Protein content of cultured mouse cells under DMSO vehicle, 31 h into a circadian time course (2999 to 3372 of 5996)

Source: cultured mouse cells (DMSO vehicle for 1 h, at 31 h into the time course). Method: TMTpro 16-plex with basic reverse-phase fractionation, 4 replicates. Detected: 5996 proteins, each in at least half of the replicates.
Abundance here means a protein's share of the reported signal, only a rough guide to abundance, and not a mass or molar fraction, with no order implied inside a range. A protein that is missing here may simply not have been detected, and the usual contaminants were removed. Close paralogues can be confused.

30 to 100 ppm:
  2200002D01Rik [Q9D809]
  Aaas [P58742]
  Aarsd1 [Q3THG9]
  Acad11 [Q80XL6]
  Acot13 [Q9CQR4]
  Acot2 [Q9QYR9]
  Acox3 [Q9EPL9]
  Acp1 [Q9D358]
  Acy1 [Q99JW2]
  Acy3 [Q91XE4]
  Adam17 [Q9Z0F8]
  Adamts5 [Q9R001]
  Adgre5 [Q9Z0M6]
  Aga [Q64191]
  Agfg1 [Q8K2K6]
  Ahcyl2 [Q68FL4]
  Ahr [P30561]
  Akap10 [O88845]
  Akr1e2 [Q9DCT1]
  Anks1a [P59672]
  Anp32e [P97822]
  Ap1s1 [P61967]
  Apaf1 [O88879]
  Aplf [Q9D842]
  Apmap [Q9D7N9]
  Appl2 [Q8K3G9]
  Arf5 [P84084]
  Arhgef17 [Q80U35]
  Arih2 [Q9Z1K6]
  Armc1 [Q9D7A8]
  Armcx3 [Q8BHS6]
  Bcas3 [Q8CCN5]
  Bcl9l [Q67FY2]
  Bgn [P28653]
  Bola2 [Q8BGS2]
  Bptf [A2A654]
  Brd4 [Q9ESU6]
  Brk1 [Q91VR8]
  Bzw2 [Q91VK1]
  C1rl [Q3UZ09]
  Camk1 [Q91YS8]
  Cavin3 [Q91VJ2]
  Cbr3 [Q8K354]
  Ccdc50 [Q810U5]
  Ccdc90b [Q8C3X2]
  Ccm2 [Q8K2Y9]
  Ccn2 [P29268]
  Ccnd1 [P25322]
  Cdc40 [Q9DC48]
  Cdk12 [Q14AX6]
  Cdk5 [P49615]
  Cebpb [P28033]
  Cenpv [Q9CXS4]
  Cep43 [Q66JX5]
  Cep55 [Q8BT07]
  Cers5 [Q9D6K9]
  Chchd5 [Q9CQP3]
  Cln5 [Q3UMW8]
  Cmc4 [Q61908]
  Col4a1 [P02463]
  Col4a2 [P08122]
  Commd10 [Q8JZY2]
  Coq9 [Q8K1Z0]
  Coro7 [Q9D2V7]
  Cox7c [P17665]
  Cpne2 [P59108]
  Cpsf3 [Q9QXK7]
  Crkl [P47941]
  Crtap [Q9CYD3]
  Cryzl1 [Q921W4]
  Cst3 [P21460]
  Cstf1 [Q99LC2]
  Cstf2t [Q8C7E9]
  Ctcf [Q61164]
  Cutc [Q9D8X1]
  Cwc15 [Q9JHS9]
  Cwc22 [Q8C5N3]
  Cx3cl1 [O35188]
  Cyp39a1 [Q9JKJ9]
  Cystm1 [Q8K353]
  Dap [Q91XC8]
  Dclk1 [Q9JLM8]
  Ddx41 [Q91VN6]
  Ddx50 [Q99MJ9]
  Ddx54 [Q8K4L0]
  Dhcr24 [Q8VCH6]
  Dhrs13 [Q5SS80]
  Dipk2a [Q3USZ8]
  Dis3l2 [Q8CI75]
  Dlgap4 [B1AZP2]
  Dmac2l [Q9CRA7]
  Dnajb12 [Q9QYI4]
  Dok1 [P97465]
  Dpagt1 [P42867]
  Dpf2 [Q61103]
  Dtymk [P97930]
  Echdc3 [Q9D7J9]
  Ehd4 [Q9EQP2]
  Ehmt1 [Q5DW34]
  Eif2b1 [Q99LC8]
  Eif4a2 [P10630]
  Elp2 [Q91WG4]
  Ep400 [Q8CHI8]
  Epg5 [Q80TA9]
  Ephb3 [P54754]
  Epm2aip1 [Q8VEH5]
  Eps8l2 [Q99K30]
  Eri1 [Q7TMF2]
  Esf1 [Q3V1V3]
  Evi5 [P97366]
  Exoc3 [Q6KAR6]
  Exog [Q8C163]
  Exosc10 [P56960]
  Fabp3 [P11404]
  Fam118b [Q8C569]
  Fbxo7 [Q3U7U3]
  Fkbp11 [Q9D1M7]
  Fn3krp [Q8K274]
  Fnbp1l [Q8K012]
  Fndc3a [Q8BX90]
  Fnta [Q61239]
  Frs2 [Q8C180]
  Fryl [F8VQ05]
  Fth1 [P09528]
  Ftsj1 [Q8CBC7]
  Ganc [Q8BVW0]
  Gapvd1 [Q6PAR5]
  Gcnt1 [Q09324]
  Gipc1 [Q9Z0G0]
  Glyr1 [Q922P9]
  Gmip [Q6PGG2]
  Gramd4 [Q8CB44]
  Gss [P51855]
  Gtf3c3 [Q3TMP1]
  Gtpbp1 [O08582]
  H2bc26 [Q8CGP0]
  Hdac6 [Q9Z2V5]
  Herc2 [Q4U2R1]
  Hibadh [Q99L13]
  Hnrnph3 [D3YWT1]
  Hspa1l [P16627]
  Iah1 [Q9DB29]
  Ift122 [Q6NWV3]
  Il4r [P16382]
  Isca2 [Q9DCB8]
  Isg15 [Q64339]
  Isg20 [Q9JL16]
  Itpa [Q9D892]
  Itpr2 [Q9Z329]
  Itsn2 [Q9Z0R6]
  Katnb1 [Q8BG40]
  Kctd17 [E0CYQ0]
  Kdm3b [Q6ZPY7]
  Kif1c [O35071]
  Kirrel1 [Q80W68]
  Klc4 [Q9DBS5]
  Krit1 [Q6S5J6]
  Krt19 [P19001]
  Lamtor1 [Q9CQ22]
  Lclat1 [Q3UN02]
  Ldhb [P16125]
  Lgmn [O89017]
  Lpar1 [P61793]
  Lrrc1 [Q80VQ1]
  Luc7l [Q9CYI4]
  Maea [Q4VC33]
  Magt1 [Q9CQY5]
  Map1lc3b [Q9CQV6]
  Mark3 [Q03141]
  Mcc [G3UW40]
  Mcm3ap [Q9WUU9]
  Mcmbp [Q8R3C0]
  Mdc1 [Q5PSV9]
  Mepce [Q8K3A9]
  Mfn2 [Q80U63]
  Mindy2 [Q6PDI6]
  Mndal [D0QMC3]
  Mob1b [Q8BPB0]
  Morf4l2 [Q9R0Q4]
  Mrps23 [Q8VE22]
  Mrps27 [Q8BK72]
  Mrrf [Q9D6S7]
  Mrtfa [Q8K4J6]
  Mthfd2 [P18155]
  Mtm1 [Q9Z2C5]
  Mtmr6 [Q8VE11]
  Mtres1 [Q9CQF4]
  Myd88 [P22366]
  Nbdy [A0A0N4SUI7]
  Nceh1 [Q8BLF1]
  Ncoa5 [Q91W39]
  Ndufa11 [Q9D8B4]
  Ndufa13 [Q9ERS2]
  Ndufa5 [Q9CPP6]
  Ndufaf1 [Q9CWX2]
  Ndufaf2 [Q59J78]
  Ndufaf4 [Q9D1H6]
  Ndufb7 [Q9CR61]
  Necap1 [Q9CR95]
  Nedd1 [P33215]
  Nelfcd [Q922L6]
  Nemf [Q8CCP0]
  Nfat5 [Q9WV30]
  Nfkb1 [P25799]
  Nup35 [Q8R4R6]
  Nup85 [Q8R480]
  Nxn [P97346]
  Ogdhl [B2RXT3]
  Osbpl11 [Q8CI95]
  Oxsr1 [Q6P9R2]
  P4ha3 [Q6W3F0]
  Pak1 [O88643]
  Pak1ip1 [Q9DCE5]
  Parg [O88622]
  Parp4 [E9PYK3]
  Pdpn [Q62011]
  Pepd [Q11136]
  Pex11b [Q9Z210]
  Pex19 [Q8VCI5]
  Pfdn5 [Q9WU28]
  Pgrmc2 [Q80UU9]
  Phf6 [Q9D4J7]
  Phpt1 [Q9DAK9]
  Pi4kb [Q8BKC8]
  Pigs [Q6PD26]
  Pip4k2a [O70172]
  Plat [P11214]
  Plgrkt [Q9D3P8]
  Pnisr [A2AJT4]
  Pogz [Q8BZH4]
  Polr2h [Q923G2]
  Polr3c [Q9D483]
  Ppme1 [Q8BVQ5]
  Ppp2r5b [Q6PD28]
  Ppp2r5e [Q61151]
  Ppp4r1 [Q8K2V1]
  Prkca [P20444]
  Prkra [Q9WTX2]
  Psmd8 [Q9CX56]
  Ptgfrn [Q9WV91]
  Ptprg [Q05909]
  Pttg1ip [Q8R143]
  Q8C5K5, Uncharacterized protein CXorf38 homolog
  Q9D7E4, UPF0449 protein C19orf25 homolog
  Rab11fip2 [G3XA57]
  Rab24 [P35290]
  Rab32 [Q9CZE3]
  Rab35 [Q6PHN9]
  Rab4b [Q91ZR1]
  Rabgef1 [Q9JM13]
  Rad21 [Q61550]
  Rap1a [P62835]
  Rb1cc1 [Q9ESK9]
  Rbbp7 [Q60973]
  Rbm6 [Q3ULB0]
  Rcl1 [Q9JJT0]
  Reep5 [Q60870]
  Rfc4 [Q99J62]
  Rhpn2 [Q8BWR8]
  Rictor [Q6QI06]
  Rimoc1 [Q8BR90]
  Rp2 [Q9EPK2]
  Rpa3 [Q9CQ71]
  Rprd1a [Q8VDS4]
  Rras [P10833]
  Rrp1 [P56183]
  Safb2 [Q80YR5]
  Sap30bp [Q02614]
  Saysd1 [Q8K190]
  Scfd2 [Q8BTY8]
  Sco1 [Q5SUC9]
  Sdcbp [O08992]
  Sec11c [Q9D8V7]
  Serpina3n [Q91WP6]
  Setd3 [Q91WC0]
  Sfswap [Q3USH5]
  Sh3bgrl3 [Q91VW3]
  Siae [P70665]
  Sik3 [Q6P4S6]
  Sil1 [Q9EPK6]
  Slc12a6 [Q924N4]
  Slc25a13 [Q9QXX4]
  Slc35a2 [Q9R0M8]
  Slc38a7 [Q8BWH0]
  Slc44a2 [Q8BY89]
  Smad4 [P97471]
  Smarcd2 [Q99JR8]
  Smg1 [Q8BKX6]
  Smpdl3b [P58242]
  Snrpf [P62307]
  Snx30 [Q8CE50]
  Sod3 [O09164]
  Sp3 [O70494]
  Spats2 [Q8K1N4]
  Sptlc1 [O35704]
  Sri [Q6P069]
  Srm [Q64674]
  Srpk2 [O54781]
  Srsf4 [Q8VE97]
  Steap2 [Q8BWB6]
  Steap4 [Q923B6]
  Stn1 [Q8K2X3]
  Stom [P54116]
  Sub1 [P11031]
  Sumf2 [Q8BPG6]
  Surf6 [P70279]
  Sympk [Q80X82]
  Synrg [Q5SV85]
  Syvn1 [Q9DBY1]
  Tanc1 [Q0VGY8]
  Tap2 [P36371]
  Tatdn1 [Q6P8M1]
  Tbc1d10a [P58802]
  Tbc1d22a [Q8R5A6]
  Thada [A8C756]
  Tial1 [P70318]
  Timp3 [P39876]
  Tlr3 [Q99MB1]
  Tm9sf1 [Q9DBU0]
  Tmed5 [Q9CXE7]
  Tmem176b [Q9R1Q6]
  Tmem237 [Q3V0J1]
  Tmem70 [Q921N7]
  Tmx4 [Q8C0L0]
  Tnfaip8 [Q921Z5]
  Tnpo2 [Q99LG2]
  Top3b [Q9Z321]
  Tox4 [Q8BU11]
  Tp53bp2 [Q8CG79]
  Tpk1 [Q9R0M5]
  Tpm3 [P21107]
  Tram1 [Q91V04]
  Trim26 [Q99PN3]
  Trmt10c [Q3UFY8]
  Ttc21b [Q0HA38]
  Ttc39b [Q8BYY4]
  Tuba1a [P68369]
  Tuba1c [P68373]
  Tubb2b [Q9CWF2]
  Tubgcp3 [P58854]
  Txn2 [P97493]
  Txndc9 [Q9CQ79]
  Ube2d3 [P61079]
  Ube2i [P63280]
  Ube3c [Q80U95]
  Ubfd1 [Q78JW9]
  Ubl5b [A0A1Y7VKT9]
  Ubl7 [Q91W67]
  Ublcp1 [Q8BGR9]
  Uck1 [P52623]
  Uhrf1 [Q8VDF2]
  Unc45a [Q99KD5]
  Upf2 [A2AT37]
  Upf3b [Q3ULL6]
  Use1 [Q9CQ56]
  Usp34 [Q6ZQ93]
  Utp15 [Q8C7V3]
  Vps25 [Q9CQ80]
  Vps33b [P59016]
  Vps39 [Q8R5L3]
  Vps50 [Q8CI71]
  Wasf1 [Q8R5H6]
  Washc1 [Q8VDD8]
  Wasl [Q91YD9]
  Wdr13 [Q91V09]
  Wdr48 [Q8BH57]
  Wipi2 [Q80W47]
  Yes1 [Q04736]
  Zc3h7a [E9PWW6]
  Zc3hc1 [Q80YV2]
  Zdhhc6 [Q9CPV7]
  Zfp37 [P17141]
  Zmynd8 [Q3U1M7]
  Znf326 [O88291]